## Proteins co-purifying with FLAG-tagged Slr1079 from Synechocystis sp. PCC 6803

Slr1079 carrying a triple FLAG tag was expressed from a rhamnose-inducible plasmid in wild-type Synechocystis sp. PCC 6803. Detergent-solubilised lysates were captured on anti-FLAG beads and compared with pull-downs of FLAG-tagged superfolder GFP, which marks proteins that bind the beads or the tag nonspecifically. The work aimed to identify nested genes, which are coding sequences lying inside other genes.

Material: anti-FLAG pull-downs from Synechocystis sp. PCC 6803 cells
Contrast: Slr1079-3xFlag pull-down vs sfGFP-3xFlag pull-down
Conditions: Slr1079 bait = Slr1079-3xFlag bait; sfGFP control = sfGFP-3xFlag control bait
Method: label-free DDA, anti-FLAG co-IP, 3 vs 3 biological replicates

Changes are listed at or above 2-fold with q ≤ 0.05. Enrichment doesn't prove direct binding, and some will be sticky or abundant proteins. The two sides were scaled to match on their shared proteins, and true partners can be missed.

Of 286 proteins tested, 12 were enriched.

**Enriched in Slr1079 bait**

| Id | Description | Fold change |
| --- | --- | --- |
| chr1_16981 | Hypothetical protein [383370 - 383753] | 16-fold |
| ycf23 |  | 3.3-fold |
| slr0148 | Ferredoxin | 2.6-fold |
| sodB | Superoxide dismutase [Fe] | 2.4-fold |
| chlP | Geranylgeranyl diphosphate reductase | 2.3-fold |
| cmpA | Bicarbonate-binding protein CmpA | 2.3-fold |
| petE | Plastocyanin | 2.2-fold |
| psbV | Photosystem II extrinsic protein V | 2.2-fold |
| gnd | 6-phosphogluconate dehydrogenase, decarboxylating | 2.2-fold |
| slr0006 | L-threonylcarbamoyladenylate synthase | 2-fold |

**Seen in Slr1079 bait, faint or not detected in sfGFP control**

| Gene | Name | Replicates detected |
| --- | --- | --- |
| slr1079FLAG |  | 3/3 |
| cmpC | Bicarbonate transport ATP-binding protein CmpC | 3/3 |

The hypothetical protein Chr1_16981, the product of a newly identified nested gene, has the highest fold change among proteins quantified in both pull-downs, followed by Slr2018. The bicarbonate transporter components CmpA and CmpC are also enriched, and CmpC is detected only in the bait pull-down. Abundant photosynthetic proteins such as ferredoxin, plastocyanin and PsbV rise only about two- to 2.6-fold and may reflect nonspecific carry-over rather than true partners.